## Metabolites identified in pooled tissues of Allium macrostemon by LC-MS/MS library matching

Allium macrostemon, the long-stamen chive, is a wild onion whose bulbs are eaten and used in traditional Chinese medicine. Extracts from several of its tissues were analysed by liquid chromatography with tandem mass spectrometry. Compounds were named by matching fragment spectra to reference libraries, with the tissues combined into one list.

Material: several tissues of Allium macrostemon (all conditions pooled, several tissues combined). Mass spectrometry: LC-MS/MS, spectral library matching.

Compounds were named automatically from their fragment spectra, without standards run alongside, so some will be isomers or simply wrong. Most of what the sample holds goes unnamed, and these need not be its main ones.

- 2-Isopropylmalic acid
- 3'-AMP
- 4-Oxododecanedioic acid
- 5'-Methylthioadenosine
- Asp-Phe
- Asparaginyl-phenylalanine
- Aspartic acid
- Azelaic acid
- Choline
- Citric acid
- Dehydroascorbic acid
- Feruloyl malate
- Feruloyltyramine
- FMN
- Glutamic acid
- Glutamine
- Glutamyl-S-allylcysteine
- Glycyl-phenylalanine
- Guanosine
- Jasmonic acid
- Loliolide
- Methionine
- Methyl ferulate
- N-Feruloyl-3-methoxytyramine
- Nicotinamide
- Nicotinamide riboside
- p-Hydroxyphenethyl trans-ferulate
- Pantothenic acid
- Phenylalanine
- Phosphocholine
- Riboflavin
- Sinapic acid
- Tigogenin
- Tryptophan
- Valylphenylalanine

Glutamyl-S-allylcysteine, a sulfur-containing precursor typical of onions and garlic, is present alongside hydroxycinnamic acid amides such as feruloyltyramine and N-feruloyl-3-methoxytyramine. Tigogenin fits the steroidal saponins known from this species, though as a free aglycone it may come from breakdown of those glycosides. All names rest on single library matches, and the list combines tissues and is not quantitative.